== Arabidopsis thaliana Calcium-transporting ATPase 2, plasma membrane-type (ACA2) ==

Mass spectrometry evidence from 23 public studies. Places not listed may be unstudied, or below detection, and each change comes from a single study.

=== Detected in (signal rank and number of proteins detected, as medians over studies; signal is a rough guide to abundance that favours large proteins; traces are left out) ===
leaf trichomes — rank 220 of 940 (1 study)
cell suspension culture — rank 1800 of 4800 (1 study)
leaf — rank 1800 of 4300 (1 study)
root — rank 2100 of 5700 (6 studies, 890 to 3300)
cultured cells — rank 2300 of 5100 (2 studies, 1900 to 2700)
shoot — rank 2900 of 6100 (2 studies, 2700 to 3000)
seed — rank 3700 of 7800 (1 study)
whole plant — rank 3300 of 5500 (4 studies, 2200 to 6100)

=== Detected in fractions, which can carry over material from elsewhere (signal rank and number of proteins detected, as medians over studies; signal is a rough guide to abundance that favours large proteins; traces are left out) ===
inflorescence, nuclei-enriched extract — rank 430 of 3200 (1 study)
leaf, cell wall — rank 580 of 2300 (1 study)

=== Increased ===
pNHP1 line vs wild type — leaves of 28-day-old Arabidopsis thaliana plants — 2.6x (n=3)
pNHP2 line vs wild type — leaves of 28-day-old Arabidopsis thaliana plants — 2.5x (n=3)
gnat7 knockout vs wild type — rosette leaves of 7-week-old Arabidopsis thaliana Col-0 plants grown in short days — 2x (n=4)
snap33-1 mutant vs wild type — 12-day-old Arabidopsis thaliana seedlings — 1.7x (n=3)
carbon starvation vs control with carbon, in atg5 knockout — Arabidopsis thaliana plants — 2.5x (n=4)

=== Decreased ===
Cvi-0 vs Col-0, imbibed seeds, polysomal fraction — seeds of Arabidopsis thaliana accession Cvi-0 vs seeds of Arabidopsis thaliana accession Col-0 — 1.9x (n=3)
carbon starvation vs control with carbon, in atg8 nine-gene mutant — Arabidopsis thaliana plants — 4x (n=4)

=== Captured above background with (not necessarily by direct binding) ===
CASP1-TurboID vs cytosolic TurboID — streptavidin pull-downs from roots of Arabidopsis thaliana seedlings fed biotin — 7x (n=3)